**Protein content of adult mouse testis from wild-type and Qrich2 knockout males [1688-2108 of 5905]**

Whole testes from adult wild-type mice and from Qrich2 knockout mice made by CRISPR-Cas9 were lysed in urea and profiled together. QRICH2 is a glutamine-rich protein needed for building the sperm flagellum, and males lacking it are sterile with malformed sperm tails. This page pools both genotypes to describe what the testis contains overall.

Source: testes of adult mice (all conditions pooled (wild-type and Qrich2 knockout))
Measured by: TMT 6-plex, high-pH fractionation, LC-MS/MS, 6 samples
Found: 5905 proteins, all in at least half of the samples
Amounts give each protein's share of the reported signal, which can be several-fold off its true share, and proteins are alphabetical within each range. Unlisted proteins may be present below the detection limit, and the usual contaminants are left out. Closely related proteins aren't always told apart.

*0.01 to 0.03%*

Aamdc
Aamp
Abca5
Abhd14b
Acaa1a/Acaa1b
Acad9
Acat2
Acox3
Acr
Acsl3
Acss1
Actl11
Adam1b
Add1
Adh1
Agfg2
Agk
Ahsg
Akr1c13
Amdhd2
Ankrd13a
Anxa1
Aoc3
Apmap
Apoh
Appl1
Aprt
Arfgap2
Arhgap1
Arhgef7
Arl8a
Arpc1a
Arpc3
Arpc4
Asz1
Atad1
Atg3
Atg7
Atl2
Atp13a1
Atp1a2
Atp5pf
Atp6v0d1
Atp6v1d
Atp6v1e1
Atp6v1e2
Atp6v1h
Atxn2
Bag2
Banf1
Bbs2
Blvrb
Bpgm
Bphl
Bud31
Calcoco1
Camk2g
Camsap1
Cap2
Capn11
Casp6
Cast
Catsperb
Cbr4
Cbx3
Ccdc158
Ccdc25
Cd2ap
Cdk11b
Cdk5rap2
Cetn1
Chchd2
Chchd6
Chid1
Chmp5
Chordc1
Ciapin1
Clasp1
Cltb
Cmas
Coasy
Col4a2
Copg1
Coq9
Coro1a
Cotl1
Cox5a
Cox6b1
Cox6b2
Cpsf2
Crip1
Csnk1g2/Csnk1g3
Csnk2a1
Cst8
Ctnna1
Ctsf
Ctsl
Cyp51a1
Cypt4
Dcps
Dctn3
Ddx21
Dhx30
Dis3
Dis3l2
Dkkl1
Dlgap4
Dnajb13
Drc1
Drg1
Dtd2
Dut
Dync1i2
Dynll1
Elp1
Erlec1
Erlin1
Exoc2
Fads2
Fahd2a
Fam107b
Fam162a
Fam170b
Fam98b
Fbl
Fbxw9
Fcgrt
Fdps
Fermt2
Fip1l1
Fis1
Fkbp6
Fkbp8
Fubp3
Gabarapl2
Gale
Galk2
Galnt3
Garin4
Gcc2
Gclm
Ggct
Glmn
Glyr1
Gm14632
Gm2a
Gmds
Gmpr2
Gnl1
Gpd1l
Gpsm1
Gpx1
Gstt3
Gtf2f2
H2ab1
Heatr5b
Hectd1
Herc2
Hibadh
Hmgcl
Hmgcs1
Hook2
Hspbp1
Hypk
Ift22
Ift56
Ift57
Ilf2
Ilk
Inpp5k
Insl3
Ints1
Ints7
Ipo7
Izumo1
Jpt1
Kif2c
Kif9
Kras
Kyat3
Lamb1
Lamp1
Lamp2
Letm1
Lig1
Lima1
Lpp
Lrrc59
Luc7l
Lypla2
Lzic
Man2a1
Man2b1
Man2c1
Mapk3
Marcksl1
Mccc2
Mia2
Mif
Mme
Msh2
Mta1
Mtmr6
Mtor
Mtx1
Mycbp2
Myo18a
Myo1d
Myo5b
Nagk
Naxd
Ncapd2
Ndufa12
Ndufa4
Ndufa7
Ndufa9
Ndufab1
Ndufb10
Ndufb9
Ndufc2
Ndufs4
Ndufs7
Nedd4
Nenf
Nfxl1
Nid2
Nit1
Nit2
Nmt1
Nolc1
Npr1
Nsun2
Nt5c
Nudcd3
Nudt9
Nup155
Nup50l
Nup88
Nxn
Oga
Optn
Os9
Osbp2
Oscp1
Oxsr1
Pabpn1
Pacs1
Pafah1b2
Pafah1b3
Pals2
Papln
Pbrm1
Pcbp2
Pcnp
Pcyt2
Pdcd5
Pdk3
Pdpr
Pdzd8
Pebp4
Pepd
Pex14
Pex19
Pfdn2
Pfdn5
Pfn2
Pgam5
Pgls
Pgm2l1
Pin1
Pkn1
Plbd1
Plcd1
Plch1
Plxna1
Pmpcb
Pnkp
Pofut2
Ppil1
Ppp1cc
Ppp1r2
Ppp3r2
Ppp4r3b
Prdx3
Prdx6b
Prnd
Prrc1
Psmd7
Ptgr3
Purb
Pus10
Pwwp3a
Pxn
Qrich1
Rab3gap1
Rabep2
Rabggta
Radil
Ralb
Ralgapa1
Ralgps2
Raly
Ranbp17
Ranbp3
Ranbp9
Rars2
Rasa1
Rbm17
Rbm44
Rbm5
Rbmx
Rcn1
Relch
Rnf25
Rnps1
Rpgr
Rpl13a
Rpl8
Rps14
Rps18
Rps23
Rsph6a
Rsph9
Rsu1
Rtn1
Rufy3
S100a10
Sart1
Scamp2
Scpep1
Scrn1
Scrn2
Sec11a
Sec13
Septin4
Serpina1e
Serpinb1a
Sfn
Sfxn3
Sh3gl2
Shmt2
Shtn1
Sirt1
Skic8
Slc25a13
Slc25a20
Slc25a45
Slc27a6
Smarcc1
Smarce1
Smc2
Snrpb/Snrpn
Snrpg
Snx2
Snx5
Spaca1
Spam1
Spart
Spata31h1
Spats2
SPMIP6
Sqor
Srcap
Srgap2
Srpk1
Srpra
Stat1
Stat4
Stk11
Stk3
Stx17
Stx18
Stxbp1
Stxbp2
Sumo1
Supt6h
Synj1
Synrg
Tagln2
Tbcel
Tcea2
Tekt3
Tgfbi
Thoc2
Tial1
Timm10
Tiprl
Tktl1
Tmed4
Tmem35a
Tmod2
Tmsb4x
Tmx1
Tmx4
Top1
Tpmt
Trappc11
Trim24
Trim69
Tsc22d4
Ttc27
Ttll12
Ttr
Txnl1
Ube2d3/Ube2d2b
Ube2o
Ube4b
Ubl4a
Ubr1
Ugt1a7
Upf2
Uqcrq
Vcam1
Vps4a
Wdr11
Wdr37
Xrcc5
Zfyve1
Zng1
Zpbp
Zranb2